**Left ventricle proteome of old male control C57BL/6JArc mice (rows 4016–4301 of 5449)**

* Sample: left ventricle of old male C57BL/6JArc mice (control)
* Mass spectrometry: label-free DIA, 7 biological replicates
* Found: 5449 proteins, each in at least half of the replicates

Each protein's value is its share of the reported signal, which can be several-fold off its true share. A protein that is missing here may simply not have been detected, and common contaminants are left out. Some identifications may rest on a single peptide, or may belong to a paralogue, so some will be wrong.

| Rank | Gene name | Accession | Name | Amount (ppm) | Found in |
| --- | --- | --- | --- | --- | --- |
| 4016 | Iqgap2 | Q3UQ44 | Ras GTPase-activating-like protein IQGAP2 | 5 | 7/7 |
| 4017 | Exosc2 | Q8VBV3 | Exosome complex component RRP4 | 5 | 7/7 |
| 4018 | Epn2 | Q8CHU3 | Epsin-2 | 5 | 7/7 |
| 4019 | Wls | Q6DID7 | Protein wntless homolog | 5 | 7/7 |
| 4020 | Csnk1e | Q9JMK2 | Casein kinase I isoform epsilon | 5 | 7/7 |
| 4021 | Gatad2b | Q8VHR5 | Transcriptional repressor p66-beta | 5 | 7/7 |
| 4022 | Tsc2 | Q61037 | Tuberin | 5 | 7/7 |
| 4023 | Ncoa5 | Q91W39 | Nuclear receptor coactivator 5 | 5 | 7/7 |
| 4024 | Armc8 | Q9DBR3 | Armadillo repeat-containing protein 8 | 5 | 7/7 |
| 4025 | Plod3 | Q9R0E1 | Multifunctional procollagen lysine hydroxylase and glycosyltransferase LH3 | 5 | 7/7 |
| 4026 | Rimoc1 | Q8BR90 | RAB7A-interacting MON1-CCZ1 complex subunit 1 | 5 | 7/7 |
| 4027 | Pafah1b3 | Q61205 | Platelet-activating factor acetylhydrolase IB subunit alpha1 | 5 | 7/7 |
| 4028 | Rwdd4 | Q9CPR1 | RWD domain-containing protein 4 | 5 | 7/7 |
| 4029 | Ehd3 | Q9QXY6 | EH domain-containing protein 3 | 5 | 7/7 |
| 4030 | Psmg2 | Q9EST4 | Proteasome assembly chaperone 2 | 5 | 7/7 |
| 4031 | Eml4 | Q3UMY5 | Echinoderm microtubule-associated protein-like 4 | 5 | 7/7 |
| 4032 | Cmc1 | Q9CPZ8 | COX assembly mitochondrial protein homolog | 5 | 7/7 |
| 4033 | Arfgap1 | Q9EPJ9 | ADP-ribosylation factor GTPase-activating protein 1 | 4.9 | 7/7 |
| 4034 | Pex10 | B1AUE5 | Peroxisome biogenesis factor 10 | 4.9 | 7/7 |
| 4035 | Serpina7 | P61939 | Thyroxine-binding globulin | 4.9 | 7/7 |
| 4036 | COA4 | Q8BT51 | Cytochrome c oxidase assembly factor 4 homolog, mitochondrial | 4.9 | 6/7 |
| 4037 | Egfr | Q01279 | Epidermal growth factor receptor | 4.9 | 7/7 |
| 4038 | Arhgef15 | Q5FWH6 | Rho guanine nucleotide exchange factor 15 | 4.9 | 7/7 |
| 4039 | Jcad | Q5DTX6 | Junctional cadherin 5-associated protein | 4.9 | 7/7 |
| 4040 | Raver1 | Q9CW46 | Ribonucleoprotein PTB-binding 1 | 4.9 | 7/7 |
| 4041 | Ggps1 | Q9WTN0 | Geranylgeranyl pyrophosphate synthase | 4.9 | 7/7 |
| 4042 | Slc15a4 | Q91W98 | Solute carrier family 15 member 4 | 4.9 | 4/7 |
| 4043 | Impact | O55091 | Protein IMPACT | 4.9 | 7/7 |
| 4044 | Lyz2 | P08905 | Lysozyme C-2 | 4.9 | 7/7 |
| 4045 | Man1a1 | P45700 | Mannosyl-oligosaccharide 1,2-alpha-mannosidase IA | 4.9 | 7/7 |
| 4046 | Gtpbp10 | Q8K013 | GTP-binding protein 10 | 4.9 | 7/7 |
| 4047 | Arfip1 | G5E8V9 | Arfaptin-1 | 4.9 | 7/7 |
| 4048 | Ptpn9 | O35239 | Tyrosine-protein phosphatase non-receptor type 9 | 4.9 | 6/7 |
| 4049 | Tmem141 | A2AJB2 | Transmembrane protein 141 | 4.9 | 7/7 |
| 4050 | Hspa13 | Q8BM72 | Heat shock 70 kDa protein 13 | 4.9 | 7/7 |
| 4051 | Mark3 | Q03141 | MAP/microtubule affinity-regulating kinase 3 | 4.9 | 7/7 |
| 4052 | Fcer1g | P20491 | High affinity immunoglobulin epsilon receptor subunit gamma | 4.9 | 7/7 |
| 4053 | Tmem115 | Q9WUH1 | Transmembrane protein 115 | 4.9 | 5/7 |
| 4054 | Dnajc4 | Q9D844 | DnaJ homolog subfamily C member 4 | 4.9 | 4/7 |
| 4055 | Sipa1 | P46062 | Signal-induced proliferation-associated protein 1 | 4.9 | 7/7 |
| 4056 | Cep70 | Q6IQY5 | Centrosomal protein of 70 kDa | 4.9 | 6/7 |
| 4057 | Tsnax | Q9QZE7 | Translin-associated protein X | 4.9 | 7/7 |
| 4058 | Lsmem1 | Q3UQS2 | Leucine-rich single-pass membrane protein 1 | 4.8 | 6/7 |
| 4059 | Lonp2 | Q9DBN5 | Lon protease homolog 2, peroxisomal | 4.8 | 7/7 |
| 4060 | Gopc | Q8BH60 | Golgi-associated PDZ and coiled-coil motif-containing protein | 4.8 | 6/7 |
| 4061 | Nkiras2 | Q9CR56 | NF-kappa-B inhibitor-interacting Ras-like protein 2 | 4.8 | 7/7 |
| 4062 | Rap2a | Q80ZJ1 | Ras-related protein Rap-2a | 4.8 | 7/7 |
| 4063 | Exosc9 | Q9JHI7 | Exosome complex component RRP45 | 4.8 | 6/7 |
| 4064 | Aktip | Q64362 | AKT-interacting protein | 4.8 | 7/7 |
| 4065 | Vrk1 | Q80X41 | Serine/threonine-protein kinase VRK1 | 4.8 | 7/7 |
| 4066 | Cnp | P16330 | 2',3'-cyclic-nucleotide 3'-phosphodiesterase | 4.8 | 7/7 |
| 4067 | Sf3b5 | Q923D4 | Splicing factor 3B subunit 5 | 4.8 | 7/7 |
| 4068 | Uba5 | Q8VE47 | Ubiquitin-like modifier-activating enzyme 5 | 4.8 | 7/7 |
| 4069 | Aasdhppt | Q9CQF6 | L-aminoadipate-semialdehyde dehydrogenase-phosphopantetheinyl transferase | 4.8 | 7/7 |
| 4070 | Spg21 | Q9CQC8 | Maspardin | 4.8 | 6/7 |
| 4071 | Polr2e | Q80UW8 | DNA-directed RNA polymerases I, II, and III subunit RPABC1 | 4.8 | 7/7 |
| 4072 | Inpp5f | Q8CDA1 | Phosphatidylinositide phosphatase SAC2 | 4.8 | 7/7 |
| 4073 | Ap1s1 | P61967 | AP-1 complex subunit sigma-1A | 4.8 | 7/7 |
| 4074 | Ppp3cc | P48455 | Serine/threonine-protein phosphatase 2B catalytic subunit gamma isoform | 4.8 | 7/7 |
| 4075 | Crppa | Q5RJG7 | D-ribitol-5-phosphate cytidylyltransferase | 4.8 | 6/7 |
| 4076 | Son | Q9QX47 | Protein SON | 4.8 | 7/7 |
| 4077 | Naa30 | Q8CES0 | N-alpha-acetyltransferase 30 | 4.8 | 7/7 |
| 4078 | Nfix | P70257 | Nuclear factor 1 X-type | 4.8 | 7/7 |
| 4079 | Riok3 | Q9DBU3 | Serine/threonine-protein kinase RIO3 | 4.8 | 7/7 |
| 4080 | Fkbp7 | O54998 | Peptidyl-prolyl cis-trans isomerase FKBP7 | 4.8 | 7/7 |
| 4081 | Frg1 | P97376 | Protein FRG1 | 4.8 | 7/7 |
| 4082 | Map1b | P14873 | Microtubule-associated protein 1B | 4.8 | 7/7 |
| 4083 | Rpap3 | Q9D706 | RNA polymerase II-associated protein 3 | 4.8 | 7/7 |
| 4084 | Mbp | P04370 | Myelin basic protein | 4.8 | 4/7 |
| 4085 | Calcoco1 | Q8CGU1 | Calcium-binding and coiled-coil domain-containing protein 1 | 4.8 | 6/7 |
| 4086 | Cdnf | Q8CC36 | Cerebral dopamine neurotrophic factor | 4.8 | 7/7 |
| 4087 | Epb41l3 | Q9WV92 | Band 4.1-like protein 3 | 4.8 | 7/7 |
| 4088 | Ensa | P60840 | Alpha-endosulfine | 4.8 | 7/7 |
| 4089 | Hikeshi | Q9DD02 | Protein Hikeshi | 4.7 | 7/7 |
| 4090 | Tap1 | P21958 | Antigen peptide transporter 1 | 4.7 | 7/7 |
| 4091 | Polr2b | Q8CFI7 | DNA-directed RNA polymerase II subunit RPB2 | 4.7 | 7/7 |
| 4092 | Cd99l2 | Q8BIF0 | CD99 antigen-like protein 2 | 4.7 | 7/7 |
| 4093 | Golga5 | Q9QYE6 | Golgin subfamily A member 5 | 4.7 | 7/7 |
| 4094 | Clec10a | P49300 | C-type lectin domain family 10 member A | 4.7 | 5/7 |
| 4095 | Sec24a | Q3U2P1 | Protein transport protein Sec24A | 4.7 | 7/7 |
| 4096 | Rad21 | Q61550 | Double-strand-break repair protein rad21 homolog | 4.7 | 7/7 |
| 4097 | Kcmf1 | Q80UY2 | E3 ubiquitin-protein ligase KCMF1 | 4.7 | 7/7 |
| 4098 | Larp4b | Q6A0A2 | La-related protein 4B | 4.7 | 7/7 |
| 4099 | Cox4i2 | Q91W29 | Cytochrome c oxidase subunit 4 isoform 2, mitochondrial | 4.7 | 7/7 |
| 4100 | Ubxn4 | Q8VCH8 | UBX domain-containing protein 4 | 4.7 | 7/7 |
| 4101 | Mcl1 | P97287 | Induced myeloid leukemia cell differentiation protein Mcl-1 homolog | 4.7 | 7/7 |
| 4102 | Trip12 | G5E870 | E3 ubiquitin-protein ligase TRIP12 | 4.7 | 7/7 |
| 4103 | Ergic3 | Q9CQE7 | Endoplasmic reticulum-Golgi intermediate compartment protein 3 | 4.7 | 7/7 |
| 4104 | Rrm2b | Q6PEE3 | Ribonucleoside-diphosphate reductase subunit M2 B | 4.7 | 7/7 |
| 4105 | Mast2 | Q60592 | Microtubule-associated serine/threonine-protein kinase 2 | 4.7 | 7/7 |
| 4106 | C1qb | P14106 | Complement C1q subcomponent subunit B | 4.7 | 7/7 |
| 4107 | Ankrd17 | Q99NH0 | Ankyrin repeat domain-containing protein 17 | 4.7 | 7/7 |
| 4108 | Vps37b | Q8R0J7 | Vacuolar protein sorting-associated protein 37B | 4.7 | 7/7 |
| 4109 | Fam210b | Q9D8B6 | Protein FAM210B, mitochondrial | 4.7 | 7/7 |
| 4110 | Dnajc15 | Q78YY6 | DnaJ homolog subfamily C member 15 | 4.7 | 6/7 |
| 4111 | Cpsf7 | Q8BTV2 | Cleavage and polyadenylation specificity factor subunit 7 | 4.7 | 7/7 |
| 4112 | Snw1 | Q9CSN1 | SNW domain-containing protein 1 | 4.7 | 7/7 |
| 4113 | Larp7 | Q05CL8 | La-related protein 7 | 4.6 | 7/7 |
| 4114 | Wdr48 | Q8BH57 | WD repeat-containing protein 48 | 4.6 | 7/7 |
| 4115 | Rpusd4 | Q9CWX4 | Pseudouridylate synthase RPUSD4, mitochondrial | 4.6 | 7/7 |
| 4116 | Mad2l1bp | Q9DCX1 | MAD2L1-binding protein | 4.6 | 7/7 |
| 4117 | Pigu | Q8K358 | GPI-anchor transamidase component PIGU | 4.6 | 7/7 |
| 4118 | Arhgap21 | Q6DFV3 | Rho GTPase-activating protein 21 | 4.6 | 7/7 |
| 4119 | Tubb3 | Q9ERD7 | Tubulin beta-3 chain | 4.6 | 6/7 |
| 4120 | Mlst8 | Q9DCJ1 | Target of rapamycin complex subunit LST8 | 4.6 | 7/7 |
| 4121 | Fbxw5 | Q9QXW2 | F-box/WD repeat-containing protein 5 | 4.6 | 6/7 |
| 4122 | Rufy3 | Q9D394 | Protein RUFY3 | 4.6 | 7/7 |
| 4123 | Creld1 | Q91XD7 | Protein disulfide isomerase Creld1 | 4.6 | 7/7 |
| 4124 | Borcs7 | Q9CRC6 | BLOC-1-related complex subunit 7 | 4.6 | 7/7 |
| 4125 | Mycbp | Q9EQS3 | c-Myc-binding protein | 4.6 | 6/7 |
| 4126 | Gpx7 | Q99LJ6 | Glutathione peroxidase 7 | 4.6 | 7/7 |
| 4127 | Smchd1 | Q6P5D8 | Structural maintenance of chromosomes flexible hinge domain-containing protein 1 | 4.6 | 7/7 |
| 4128 | Osbpl2 | Q8BX94 | Oxysterol-binding protein-related protein 2 | 4.6 | 7/7 |
| 4129 | Lgals8 | Q9JL15 | Galectin-8 | 4.6 | 7/7 |
| 4130 | Rab2b | P59279 | Ras-related protein Rab-2B | 4.6 | 7/7 |
| 4131 | Farp1 | F8VPU2 | FERM, ARHGEF and pleckstrin domain-containing protein 1 | 4.6 | 6/7 |
| 4132 | Snrpb2 | Q9CQI7 | U2 small nuclear ribonucleoprotein B'' | 4.6 | 7/7 |
| 4133 | Bet1 | O35623 | BET1 homolog | 4.6 | 6/7 |
| 4134 | Fam20b | Q8VCS3 | Glycosaminoglycan xylosylkinase | 4.6 | 7/7 |
| 4135 | Mndal | D0QMC3 | Myeloid cell nuclear differentiation antigen-like protein | 4.6 | 7/7 |
| 4136 | Ntmt1 | Q8R2U4 | N-terminal Xaa-Pro-Lys N-methyltransferase 1 | 4.5 | 7/7 |
| 4137 | Fam185a | Q7TPD2 | Protein FAM185A | 4.5 | 7/7 |
| 4138 | Lrrc40 | Q9CRC8 | Leucine-rich repeat-containing protein 40 | 4.5 | 7/7 |
| 4139 | Sel1l | Q9Z2G6 | Protein sel-1 homolog 1 | 4.5 | 6/7 |
| 4140 | Evpl | Q9D952 | Envoplakin | 4.5 | 6/7 |
| 4141 | Heatr3 | Q8BQM4 | HEAT repeat-containing protein 3 | 4.5 | 7/7 |
| 4142 | Snap29 | Q9ERB0 | Synaptosomal-associated protein 29 | 4.5 | 7/7 |
| 4143 | Pycr2 | Q922Q4 | Pyrroline-5-carboxylate reductase 2 | 4.5 | 7/7 |
| 4144 | Elp1 | Q7TT37 | Elongator complex protein 1 | 4.5 | 7/7 |
| 4145 | Cryzl2 | Q3UNZ8 | Quinone oxidoreductase-like protein 2 | 4.5 | 7/7 |
| 4146 | Aox1 | O54754 | Aldehyde oxidase 1 | 4.5 | 7/7 |
| 4147 | Alg3 | Q8K2A8 | Dol-P-Man:Man(5)GlcNAc(2)-PP-Dol alpha-1,3-mannosyltransferase | 4.5 | 6/7 |
| 4148 | Nup35 | Q8R4R6 | Nucleoporin NUP35 | 4.5 | 7/7 |
| 4149 | Nup88 | Q8CEC0 | Nuclear pore complex protein Nup88 | 4.5 | 6/7 |
| 4150 | Pon2 | Q62086 | Serum paraoxonase/arylesterase 2 | 4.5 | 6/7 |
| 4151 | Zc2hc1a | Q8BJH1 | Zinc finger C2HC domain-containing protein 1A | 4.5 | 6/7 |
| 4152 | Wdr26 | Q8C6G8 | WD repeat-containing protein 26 | 4.5 | 7/7 |
| 4153 | H2bc26/H2bu2 | Q8CGP0 | Histone H2B type 3-B | 4.5 | 5/7 |
| 4154 | Mios | Q8VE19 | GATOR2 complex protein MIOS | 4.5 | 7/7 |
| 4155 | Stx16 | Q8BVI5 | Syntaxin-16 | 4.5 | 7/7 |
| 4156 | Msrb1 | Q9JLC3 | Methionine-R-sulfoxide reductase B1 | 4.5 | 7/7 |
| 4157 | Rpusd3 | Q14AI6 | Mitochondrial mRNA pseudouridine synthase Rpusd3 | 4.5 | 7/7 |
| 4158 | Ccdc190 | Q3URK1 | Coiled-coil domain-containing protein 190 | 4.5 | 4/7 |
| 4159 | Fbxo3 | Q9DC63 | F-box only protein 3 | 4.5 | 7/7 |
| 4160 | Galnt2 | Q6PB93 | Polypeptide N-acetylgalactosaminyltransferase 2 | 4.5 | 7/7 |
| 4161 | Mpdz | Q8VBX6 | Multiple PDZ domain protein | 4.4 | 6/7 |
| 4162 | Nr3c1 | P06537 | Glucocorticoid receptor | 4.4 | 7/7 |
| 4163 | Exosc3 | Q7TQK4 | Exosome complex component RRP40 | 4.4 | 7/7 |
| 4164 | Ahsa2 | Q8N9S3 | Activator of 90 kDa heat shock protein ATPase homolog 2 | 4.4 | 7/7 |
| 4165 | Commd1 | Q8K4M5 | COMM domain-containing protein 1 | 4.4 | 7/7 |
| 4166 | Tti2 | Q8BGV4 | TELO2-interacting protein 2 | 4.4 | 6/7 |
| 4167 | Sec14l2 | Q99J08 | SEC14-like protein 2 | 4.4 | 6/7 |
| 4168 | Usp46 | P62069 | Ubiquitin carboxyl-terminal hydrolase 46 | 4.4 | 7/7 |
| 4169 | Cdkn2c | Q60772 | Cyclin-dependent kinase 4 inhibitor C | 4.4 | 7/7 |
| 4170 | Ddx42 | Q810A7 | ATP-dependent RNA helicase DDX42 | 4.4 | 7/7 |
| 4171 | Afap1l1 | Q8BZI0 | Actin filament-associated protein 1-like 1 | 4.4 | 7/7 |
| 4172 | Hook1 | Q8BIL5 | Protein Hook homolog 1 | 4.4 | 7/7 |
| 4173 | Osgepl1 | Q6PEB4 | tRNA N6-adenosine threonylcarbamoyltransferase, mitochondrial | 4.4 | 7/7 |
| 4174 | Sdhaf4 | Q8BTE0 | Succinate dehydrogenase assembly factor 4, mitochondrial | 4.4 | 5/7 |
| 4175 | Ralgapa2 | A3KGS3 | Ral GTPase-activating protein subunit alpha-2 | 4.4 | 7/7 |
| 4176 | Gck | P52792 | Hexokinase-4 | 4.4 | 7/7 |
| 4177 | Tubb2b | Q9CWF2 | Tubulin beta-2B chain | 4.4 | 5/7 |
| 4178 | Cbfb | Q08024 | Core-binding factor subunit beta | 4.4 | 7/7 |
| 4179 | Fbxo30 | Q8BJL1 | F-box only protein 30 | 4.4 | 7/7 |
| 4180 | Hdac10 | Q6P3E7 | Polyamine deacetylase HDAC10 | 4.4 | 7/7 |
| 4181 | Pdia5 | Q921X9 | Protein disulfide-isomerase A5 | 4.4 | 7/7 |
| 4182 | Cstf3 | Q99LI7 | Cleavage stimulation factor subunit 3 | 4.4 | 6/7 |
| 4183 | Islr | Q6GU68 | Immunoglobulin superfamily containing leucine-rich repeat protein | 4.4 | 6/7 |
| 4184 | Thoc6 | Q5U4D9 | THO complex subunit 6 homolog | 4.4 | 6/7 |
| 4185 | Uck1 | P52623 | Uridine-cytidine kinase 1 | 4.4 | 7/7 |
| 4186 | Nup85 | Q8R480 | Nuclear pore complex protein Nup85 | 4.3 | 6/7 |
| 4187 | Rab8a | P55258 | Ras-related protein Rab-8A | 4.3 | 7/7 |
| 4188 | Luc7l3 | Q5SUF2 | Luc7-like protein 3 | 4.3 | 7/7 |
| 4189 | Yif1a | Q91XB7 | Protein YIF1A | 4.3 | 7/7 |
| 4190 | Praf2 | Q9JIG8 | PRA1 family protein 2 | 4.3 | 7/7 |
| 4191 | Mtfmt | Q9D799 | Methionyl-tRNA formyltransferase, mitochondrial | 4.3 | 7/7 |
| 4192 | Atp9a | O70228 | Probable phospholipid-transporting ATPase IIA | 4.3 | 7/7 |
| 4193 | Ppih | Q9D868 | Peptidyl-prolyl cis-trans isomerase H | 4.3 | 7/7 |
| 4194 | Myo6 | Q64331 | Unconventional myosin-VI | 4.3 | 7/7 |
| 4195 | Rpa3 | Q9CQ71 | Replication protein A 14 kDa subunit | 4.3 | 7/7 |
| 4196 | Vma22 | Q8VE99 | Vacuolar ATPase assembly protein VMA22 | 4.3 | 6/7 |
| 4197 | Kxd1 | Q80XH1 | KxDL motif-containing protein 1 | 4.3 | 7/7 |
| 4198 | Slc35a2 | Q9R0M8 | UDP-galactose translocator | 4.3 | 7/7 |
| 4199 | Ctbp2 | P56546 | C-terminal-binding protein 2 | 4.3 | 6/7 |
| 4200 | Plgrkt | Q9D3P8 | Plasminogen receptor (KT) | 4.3 | 7/7 |
| 4201 | H2-Aa | P14434 | H-2 class II histocompatibility antigen, A-B alpha chain | 4.3 | 6/7 |
| 4202 | Nfkb1 | P25799 | Nuclear factor NF-kappa-B p105 subunit | 4.3 | 7/7 |
| 4203 | Acsl4 | Q9QUJ7 | Long-chain-fatty-acid--CoA ligase 4 | 4.3 | 7/7 |
| 4204 | Arhgap5 | P97393 | Rho GTPase-activating protein 5 | 4.3 | 7/7 |
| 4205 | Fam177a1 | Q8BR63 | Protein FAM177A1 | 4.3 | 7/7 |
| 4206 | Npr2 | Q6VVW5 | Atrial natriuretic peptide receptor 2 | 4.3 | 7/7 |
| 4207 | Tmbim6 | Q9D2C7 | Bax inhibitor 1 | 4.3 | 7/7 |
| 4208 | Jmjd7 | P0C872 | Bifunctional peptidase and (3S)-lysyl hydroxylase Jmjd7 | 4.2 | 7/7 |
| 4209 | H2ac21 | Q64522 | Histone H2A type 2-B | 4.2 | 6/7 |
| 4210 | Larp4 | Q8BWW4 | La-related protein 4 | 4.2 | 6/7 |
| 4211 | Smco1 | Q8CEZ1 | Single-pass membrane and coiled-coil domain-containing protein 1 | 4.2 | 7/7 |
| 4212 | Ubr1 | O70481 | E3 ubiquitin-protein ligase UBR1 | 4.2 | 7/7 |
| 4213 | Wwp2 | Q9DBH0 | NEDD4-like E3 ubiquitin-protein ligase WWP2 | 4.2 | 6/7 |
| 4214 | Slc9a1 | Q61165 | Sodium/hydrogen exchanger 1 | 4.2 | 7/7 |
| 4215 | Atpsckmt | Q9D1Z3 | ATP synthase subunit C lysine N-methyltransferase | 4.2 | 7/7 |
| 4216 | Gba1 | P17439 | Lysosomal acid glucosylceramidase | 4.2 | 7/7 |
| 4217 | Snrpe | P62305 | Small nuclear ribonucleoprotein E | 4.2 | 6/7 |
| 4218 | Wbp11 | Q923D5 | WW domain-binding protein 11 | 4.2 | 6/7 |
| 4219 | Dym | Q8CHY3 | Dymeclin | 4.2 | 7/7 |
| 4220 | Cd82 | P40237 | CD82 antigen | 4.2 | 7/7 |
| 4221 | Trafd1 | Q3UDK1 | TRAF-type zinc finger domain-containing protein 1 | 4.2 | 6/7 |
| 4222 | Nup107 | Q8BH74 | Nuclear pore complex protein Nup107 | 4.2 | 7/7 |
| 4223 | Exoc3 | Q6KAR6 | Exocyst complex component 3 | 4.2 | 7/7 |
| 4224 | Cuedc1 | Q8R3V6 | CUE domain-containing protein 1 | 4.2 | 7/7 |
| 4225 | Srp19 | Q9D7A6 | Signal recognition particle 19 kDa protein | 4.2 | 6/7 |
| 4226 | Tubb4a | Q9D6F9 | Tubulin beta-4A chain | 4.2 | 6/7 |
| 4227 | Htatsf1 | Q8BGC0 | 17S U2 SnRNP complex component HTATSF1 | 4.2 | 7/7 |
| 4228 | Urgcp | Q5NCI0 | Up-regulator of cell proliferation | 4.2 | 7/7 |
| 4229 | Wdr45b | Q9CR39 | WD repeat domain phosphoinositide-interacting protein 3 | 4.2 | 7/7 |
| 4230 | U2surp | Q6NV83 | U2 snRNP-associated SURP motif-containing protein | 4.2 | 7/7 |
| 4231 | Loxl1 | P97873 | Lysyl oxidase homolog 1 | 4.2 | 4/7 |
| 4232 | Ppp1r37 | Q8BKR5 | Protein phosphatase 1 regulatory subunit 37 | 4.1 | 6/7 |
| 4233 | Prrc1 | Q3UPH1 | Protein PRRC1 | 4.1 | 7/7 |
| 4234 | Tcn2 | O88968 | Transcobalamin-2 | 4.1 | 7/7 |
| 4235 | Git2 | Q9JLQ2 | ARF GTPase-activating protein GIT2 | 4.1 | 7/7 |
| 4236 | Syp | Q62277 | Synaptophysin | 4.1 | 6/7 |
| 4237 | Abca7 | Q91V24 | ATP-binding cassette sub-family A member 7 | 4.1 | 7/7 |
| 4238 | Tk2 | Q9R088 | Thymidine kinase 2, mitochondrial | 4.1 | 7/7 |
| 4239 | Fnbp1 | Q80TY0 | Formin-binding protein 1 | 4.1 | 7/7 |
| 4240 | Exosc7 | Q9D0M0 | Exosome complex exonuclease RRP42 | 4.1 | 7/7 |
| 4241 | Tbl1xr1 | Q8BHJ5 | F-box-like/WD repeat-containing protein TBL1XR1 | 4.1 | 7/7 |
| 4242 | Bloc1s4 | Q8VED2 | Biogenesis of lysosome-related organelles complex 1 subunit 4 | 4.1 | 7/7 |
| 4243 | Meak7 | Q8K0P3 | MTOR-associated protein MEAK7 | 4.1 | 7/7 |
| 4244 | Ccdc167 | Q9D162 | Coiled-coil domain-containing protein 167 | 4.1 | 7/7 |
| 4245 | Bcas3 | Q8CCN5 | BCAS3 microtubule associated cell migration factor | 4.1 | 7/7 |
| 4246 | Cmtm4 | Q8CJ61 | CKLF-like MARVEL transmembrane domain-containing protein 4 | 4.1 | 6/7 |
| 4247 | Nfia | Q02780 | Nuclear factor 1 A-type | 4.1 | 6/7 |
| 4248 | Prmt7 | Q922X9 | Protein arginine N-methyltransferase 7 | 4.1 | 7/7 |
| 4249 | Ubap2 | Q91VX2 | Ubiquitin-associated protein 2 | 4.1 | 7/7 |
| 4250 | Sh2b1 | Q91ZM2 | SH2B adapter protein 1 | 4.1 | 7/7 |
| 4251 | Atg7 | Q9D906 | Ubiquitin-like modifier-activating enzyme ATG7 | 4.1 | 7/7 |
| 4252 | Abca9 | Q8K449 | ATP-binding cassette sub-family A member 9 | 4.1 | 7/7 |
| 4253 | Cpe | Q00493 | Carboxypeptidase E | 4.1 | 7/7 |
| 4254 | Cd2ap | Q9JLQ0 | CD2-associated protein | 4.1 | 7/7 |
| 4255 | H2-Q8 | P14430 | H-2 class I histocompatibility antigen, Q8 alpha chain | 4.1 | 7/7 |
| 4256 | Styxl2 | Q148W8 | Serine/threonine/tyrosine-interacting-like protein 2 | 4.1 | 7/7 |
| 4257 | Commd2 | Q8BXC6 | COMM domain-containing protein 2 | 4.1 | 5/7 |
| 4258 | Clec14a | Q8VCP9 | C-type lectin domain family 14 member A | 4.1 | 6/7 |
| 4259 | Serpine2 | Q07235 | Glia-derived nexin | 4.1 | 7/7 |
| 4260 | Pi16 | Q9ET66 | Peptidase inhibitor 16 | 4.1 | 7/7 |
| 4261 | Prkca | P20444 | Protein kinase C alpha type | 4.1 | 7/7 |
| 4262 | Grwd1 | Q810D6 | Glutamate-rich WD repeat-containing protein 1 | 4 | 6/7 |
| 4263 | Plcd3 | Q8K2J0 | 1-phosphatidylinositol 4,5-bisphosphate phosphodiesterase delta-3 | 4 | 7/7 |
| 4264 | Irf3 | P70671 | Interferon regulatory factor 3 | 4 | 7/7 |
| 4265 | Rbmxl1 | Q91VM5 | RNA binding motif protein, X-linked-like-1 | 4 | 5/7 |
| 4266 | Yipf3 | Q3UDR8 | Protein YIPF3 | 4 | 7/7 |
| 4267 | Krtcap2 | Q5RL79 | Dolichyl-diphosphooligosaccharide--protein glycosyltransferase subunit KCP2 | 4 | 7/7 |
| 4268 | Usp2 | O88623 | Ubiquitin carboxyl-terminal hydrolase 2 | 4 | 7/7 |
| 4269 | Cox11 | Q6P8I6 | Cytochrome c oxidase assembly protein COX11, mitochondrial | 4 | 7/7 |
| 4270 | Rbm25 | B2RY56 | RNA-binding protein 25 | 4 | 7/7 |
| 4271 | Dennd4b | Q3U1Y4 | DENN domain-containing protein 4B | 4 | 7/7 |
| 4272 | Ptcd1 | Q8C2E4 | Pentatricopeptide repeat-containing protein 1, mitochondrial | 4 | 7/7 |
| 4273 | Tpmt | O55060 | Thiopurine S-methyltransferase | 4 | 7/7 |
| 4274 | Dctpp1 | Q9QY93 | dCTP pyrophosphatase 1 | 4 | 7/7 |
| 4275 | Ntpcr | Q9CQA9 | Cancer-related nucleoside-triphosphatase homolog | 4 | 7/7 |
| 4276 | Fntb | Q8K2I1 | Protein farnesyltransferase subunit beta | 4 | 7/7 |
| 4277 | Abhd4 | Q8VD66 | (Lyso)-N-acylphosphatidylethanolamine lipase | 4 | 7/7 |
| 4278 | Slc25a19 | Q9DAM5 | Mitochondrial thiamine pyrophosphate carrier | 4 | 7/7 |
| 4279 | Cers4 | Q9D6J1 | Ceramide synthase 4 | 4 | 7/7 |
| 4280 | Dis3l2 | Q8CI75 | DIS3-like exonuclease 2 | 4 | 7/7 |
| 4281 | Kcnj8 | P97794 | ATP-sensitive inward rectifier potassium channel 8 | 4 | 7/7 |
| 4282 | Lmtk2 | Q3TYD6 | Serine/threonine-protein kinase LMTK2 | 4 | 6/7 |
| 4283 | Uprt | B1AVZ0 | Uracil phosphoribosyltransferase homolog | 4 | 7/7 |
| 4284 | Bcl2l1 | Q64373 | Bcl-2-like protein 1 | 4 | 5/7 |
| 4285 | Slc25a32 | Q8BMG8 | Solute carrier family 25 member 32 | 4 | 7/7 |
| 4286 | Ipo9 | Q91YE6 | Importin-9 | 4 | 7/7 |
| 4287 | Mrto4 | Q9D0I8 | mRNA turnover protein 4 homolog | 3.9 | 6/7 |
| 4288 | Myef2 | Q8C854 | Myelin expression factor 2 | 3.9 | 7/7 |
| 4289 | Scyl2 | Q8CFE4 | SCY1-like protein 2 | 3.9 | 6/7 |
| 4290 | Unc119b | Q8C4B4 | Protein unc-119 homolog B | 3.9 | 7/7 |
| 4291 | Mustn1 | Q99JI1 | Musculoskeletal embryonic nuclear protein 1 | 3.9 | 6/7 |
| 4292 | Ccdc9b | A3KGF9 | Coiled-coil domain-containing protein 9B | 3.9 | 7/7 |
| 4293 | Ifi204 | P0DOV2 | Interferon-activable protein 204 | 3.9 | 6/7 |
| 4294 | Ipo4 | Q8VI75 | Importin-4 | 3.9 | 7/7 |
| 4295 | Cog2 | Q921L5 | Conserved oligomeric Golgi complex subunit 2 | 3.9 | 7/7 |
| 4296 | Kif2a | P28740 | Kinesin-like protein KIF2A | 3.9 | 7/7 |
| 4297 | Serac1 | Q3U213 | Protein SERAC1 | 3.9 | 7/7 |
| 4298 | Pitpnm2 | Q6ZPQ6 | Membrane-associated phosphatidylinositol transfer protein 2 | 3.9 | 7/7 |
| 4299 | Xrn2 | Q9DBR1 | 5'-3' exoribonuclease 2 | 3.9 | 7/7 |
| 4300 | Parp12 | Q8BZ20 | Protein mono-ADP-ribosyltransferase PARP12 | 3.9 | 7/7 |
| 4301 | Stau2 | Q8CJ67 | Double-stranded RNA-binding protein Staufen homolog 2 | 3.9 | 7/7 |